## Mast cell carboxypeptidase A (CPA3) in Homo sapiens [P15088]

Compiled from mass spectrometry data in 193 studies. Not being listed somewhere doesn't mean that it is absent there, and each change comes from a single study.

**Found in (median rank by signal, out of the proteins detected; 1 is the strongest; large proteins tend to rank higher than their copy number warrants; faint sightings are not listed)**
• adipose tissue mast cells  rank 2 of 3000 (1 study)
• skin mast cells  rank 3 of 2900 (1 study)
• temporal artery  rank 14 of 4200 (1 study)
• skin-derived mast cells  rank 15 of 4100 (1 study)
• occipital artery  rank 79 of 4200 (1 study)
• synovial membrane  rank 120 of 7000 (1 study)
• dermis  rank 73 of 2300 (3 studies, 49 to 160)
• thoracic aorta  rank 230 of 6800 (1 study)
• melanoma  rank 220 of 6100 (2 studies, 51 to 390)
• subcutaneous adipose tissue  rank 200 of 3900 (3 studies, 160 to 310)
• uterosacral ligament  rank 100 of 870 (1 study)
• vertebral bone marrow  rank 100 of 760 (1 study)
• colon submucosa/wall  rank 210 of 3000 (1 study)
• skull bone marrow  rank 250 of 4300 (1 study)
• terminal ileum  rank 180 of 1500 (1 study)
• breast  rank 210 of 1900 (5 studies, 120 to 1000)
• olfactory mucosa  rank 280 of 3300 (1 study)
• nasal mucosa  rank 250 of 2400 (2 studies, 200 to 300)
• proximal colon  rank 210 of 1600 (1 study)
• skin  rank 230 of 1800 (15 studies, middle half 150 to 360)
• appendix  rank 260 of 2000 (1 study)
• dermal interstitial fluid  rank 210 of 1300 (1 study)
• visceral adipose tissue  rank 290 of 2400 (2 studies, 270 to 320)
• skull  rank 390 of 4200 (2 studies, 310 to 470)
• trigeminal ganglion  rank 290 of 2300 (1 study)
• breast tumor  rank 330 of 2900 (5 studies, 61 to 1000)
• colon  rank 380 of 3500 (10 studies, middle half 320 to 510)
• urinary bladder  rank 470 of 4600 (1 study)
• mammary gland  rank 220 of 950 (1 study)
• distal colon  rank 290 of 1600 (1 study)
• sural nerve  rank 240 of 920 (1 study)
• testis  rank 570 of 3900 (2 studies, 540 to 610)
• rectal cancer  rank 590 of 4000 (1 study)
• intestine  rank 480 of 2400 (2 studies, 370 to 600)
• pelvis bone marrow  rank 760 of 5500 (1 study)
• gastric tumor stroma  rank 420 of 1500 (1 study)
• peritoneum  rank 190 of 320 (1 study)
• pelvis  rank 810 of 5400 (1 study)
• vertebra bone marrow  rank 820 of 5400 (1 study)
• heart  rank 750 of 4300 (2 studies, 720 to 790)
• gingiva  rank 450 of 1400 (1 study)
• duodenum  rank 450 of 1300 (2 studies, 380 to 510)
• left ventricle myocardium  rank 660 of 2800 (1 study)
• ascending colon  rank 600 of 2300 (1 study)
• oral squamous cell carcinoma  rank 850 of 4600 (1 study)
• interventricular septum  rank 950 of 5400 (1 study)
• pancreatic stroma  rank 590 of 2000 (1 study)
• mature scar  rank 500 of 1400 (1 study)
• skeletal muscle fibers  rank 580 of 1800 (3 studies, 260 to 940)
• melanoma tumor  rank 710 of 2700 (1 study)
• jejunal mucosa  rank 1100 of 6400 (1 study)
• vertebra  rank 1000 of 5700 (1 study)
• anus  rank 700 of 2600 (1 study)
• fibroblastic foci  rank 720 of 2700 (1 study)
• exocrine pancreas parenchyma  rank 720 of 2500 (1 study)
• pancreatic islets  rank 1200 of 6900 (1 study)
• myocardium  rank 780 of 2800 (1 study)
• exocrine pancreas  rank 1100 of 5800 (2 studies, 370 to 1900)
• ileum  rank 880 of 3500 (1 study)
• lymph node perfusate  rank 570 of 1500 (1 study)
• carotid atherosclerotic plaque  rank 1000 of 4400 (1 study)
• skeletal muscle  rank 740 of 2300 (12 studies, middle half 630 to 1000)
• infrarenal aorta  rank 780 of 2300 (1 study)
• colon mucosa  rank 1000 of 3700 (4 studies, 710 to 1700)
• surgical drain fluid  rank 700 of 1700 (1 study)
• breast lobules  rank 540 of 900 (1 study)
• pancreas  rank 910 of 2600 (5 studies, 790 to 2600)
• seminal vesicle  rank 770 of 1800 (1 study)
• pancreatic tumor  rank 1300 of 5100 (4 studies, 1100 to 2200)
• right atrial appendage  rank 1200 of 3900 (1 study)
• left ventricle  rank 1300 of 4700 (4 studies, 1000 to 2700)
• femoral artery  rank 1200 of 3600 (1 study)
• esophagus  rank 1500 of 5800 (3 studies, 990 to 2100)
• outer annulus fibrosus  rank 790 of 1500 (1 study)
• oral squamous cell carcinoma tissue  rank 840 of 1700 (1 study)
• lung  rank 1400 of 4600 (6 studies, 480 to 2400)
• left atrial appendage  rank 990 of 2200 (1 study)
• mural thrombus  rank 890 of 1700 (1 study)
• colorectal tumor  rank 1500 of 4700 (4 studies, 1100 to 2100)
• head and neck squamous cell carcinoma tumor  rank 2200 of 9200 (1 study)
• left atrium  rank 1600 of 5300 (1 study)
• tonsil  rank 1400 of 3600 (2 studies, 520 to 2200)
• prostate  rank 930 of 1600 (2 studies, 220 to 1600)
• iris  rank 1300 of 2800 (1 study)
• heart left ventricle  rank 1600 of 4300 (4 studies, 700 to 3300)
• soleus muscle  rank 1700 of 4700 (2 studies, 780 to 2700)
• muscle-tendon tissue  rank 1400 of 3000 (1 study)
• lung tumor  rank 2100 of 6600 (3 studies, 1900 to 2400)
• kidney  rank 1800 of 4400 (2 studies, 1400 to 2200)
• bile duct  rank 1400 of 2800 (2 studies, 280 to 2500)
• right atrium  rank 2000 of 5300 (1 study)
• pancreatic tumor stroma  rank 1200 of 1900 (1 study)
• aortic valve  rank 1800 of 3800 (1 study)
• type 2 skeletal muscle fibers  rank 1300 of 1900 (1 study)
• sonicate fluid  rank 1700 of 2700 (1 study)
• colon goblet cells  rank 2700 of 6800 (1 study)
• meninges  rank 1800 of 3100 (1 study)
• paraganglioma  rank 2000 of 3500 (1 study)
• liver  rank 2300 of 4800 (8 studies, middle half 2200 to 2600)
• skin tumor  rank 2800 of 6500 (1 study)
• craniopharyngioma  rank 2300 of 3600 (1 study)
• Burkitt lymphoma tumor  rank 2700 of 4900 (1 study)
• thyroid gland  rank 2600 of 4100 (2 studies, 2200 to 2900)
• pheochromocytoma cells  rank 2500 of 3600 (1 study)
• adrenal gland  rank 3000 of 4900 (2 studies, 2200 to 3800)
• kidney cortex  rank 3500 of 6200 (1 study)
• pancreatic neuroendocrine neoplasm  rank 4000 of 7000 (1 study)
• Merkel cell carcinoma xenograft tumor (Homo sapiens with Mus musculus)  rank 5200 of 11000 (1 study)
• tumor  rank 4100 of 6200 (1 study)
• ovarian tumor  rank 4500 of 7300 (1 study)
• metastatic pancreatic ductal adenocarcinoma tumor  rank 4700 of 7000 (1 study)

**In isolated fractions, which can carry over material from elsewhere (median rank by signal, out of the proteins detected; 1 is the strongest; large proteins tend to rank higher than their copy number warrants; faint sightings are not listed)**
• skin, amyloid fibril extract  rank 8 of 1900 (1 study)
• lung, insoluble fraction  rank 120 of 1400 (1 study)
• skin, cellular extract  rank 200 of 1500 (1 study)
• dermis, salt-extractable matrix  rank 140 of 640 (1 study)
• palmar fascia, decellularized extracellular matrix  rank 130 of 430 (1 study)
• appendix, lysosome-enriched fraction  rank 300 of 2100 (1 study)
• omentum, extracellular matrix  rank 180 of 730 (1 study)

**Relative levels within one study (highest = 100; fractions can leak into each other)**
• gastric tumor stroma 100, gastric tumor tissue immune cells 23

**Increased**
• late basophilic stage vs proerythroblast/early basophilic stage — FACS-sorted erythroid cells from in vitro differentiation of human CD34+ hematopoietic stem and progenitor cells — 1.8× (n=4)
• Barrett's esophagus vs normal esophagus — esophageal biopsies from humans — 2.5× (n=5)
• 14 days on 2D polystyrene vs day 0 — CD34-positive hematopoietic stem cells from mobilized peripheral blood of healthy donors, expanded in vitro — 5.5× (n=4)
• 14 days on 3D PDMS scaffolds vs day 0 — CD34-positive hematopoietic stem cells from mobilized peripheral blood of healthy donors, expanded in vitro — 7.6× (n=4)
• sodium butyrate (0.5 mM, 5 days) vs undifferentiated — human HL-60 clone 15 cells — 5× (n=4)
• sodium butyrate plus IL-5 (5 days) vs undifferentiated — human HL-60 clone 15 cells — 6.7× (n=4)
• idiopathic pulmonary fibrosis vs control — lung tissue biopsies from adult patients — 2.7× (n=11)
• stage T1 grade 2-3 vs stage Ta grade 1 tumours — urothelial bladder cancer tissue from patients — 18× (n=6)
• stage T2-T3 grade 3 vs stage Ta grade 1 tumours — urothelial bladder cancer tissue from patients — 34× (n=6)

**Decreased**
• Crohn's disease affected area vs control — ascending colon biopsies from pediatric patients — 1.6× (n=32)
• COVID-19 patients vs healthy controls — high-abundance-protein-depleted serum from adult humans — 1.4× (n=7)
• colon tumour vs non-tumour mucosa — extracellular vesicles isolated from the interstitium of human colon tissue — 4× (n=10)
• primary colorectal cancer tumour vs normal colon tissue — formalin-fixed paraffin-embedded tissue from colorectal cancer patients — 6.3× (n=16)
• primary colorectal carcinoma vs normal adjacent mucosa — colon tissue of patients with metastatic colorectal cancer — 16× (n=4)
• colorectal cancer tumor vs adjacent normal tissue — colon tissue from colorectal cancer patients — 10× (n=45)
• colorectal adenocarcinoma vs matched benign colonic mucosa — colorectal adenocarcinoma tissue of colorectal cancer patients vs colonic mucosa of colorectal cancer patients — 2× (n=15)
• neoplastic parenchyma vs histologically healthy acinar parenchyma — microdissected parenchymal regions of pancreas from pancreatic ductal adenocarcinoma patients — 1.9× (n=9)
• Crohn's disease vs healthy control — intestinal biopsies (ileum or colon) from newly diagnosed, treatment-naive patients and healthy controls — 2.9× (n=67)
• aortic valve stenosis vs mitral valve regurgitation — left ventricular myocardial tissue of human adults — 4× (n=17)
• liver metastasis vs normal adjacent colon mucosa — liver tissue of patients with metastatic colorectal cancer vs colon tissue of patients with metastatic colorectal cancer — 78× (n=4)
• large cell carcinoma vs adenocarcinoma — early-stage non-small cell lung cancer tumours — 1.9× (n=22)
• pancreatoblastoma vs normal — formalin-fixed paraffin-embedded pancreas tissue from people — 4.9× (n=9)
• 2 days after wounding vs 1 day after wounding — full-thickness skin biopsies from leg wounds of healthy older adults — 2.3× (n=14)
• 7 days after wounding vs 1 day after wounding — full-thickness skin biopsies from leg wounds of healthy older adults — 3.4× (n=14)
• fibroid vs myometrium — uterine fibroid tissue from women undergoing surgery vs uterine myometrium tissue from women undergoing surgery for uterine fibroids — 2.3× (n=39)

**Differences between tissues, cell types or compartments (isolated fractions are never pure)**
• ductal organoids vs exocrine tissue — Homo sapiens — quantified only in Exocrine tissue (n=2)
• islets vs exocrine tissue, non-pregnant — Homo sapiens — 3.1× lower (n=6)
• stroma vs tumor epithelium — Homo sapiens — 7.2× higher (n=15)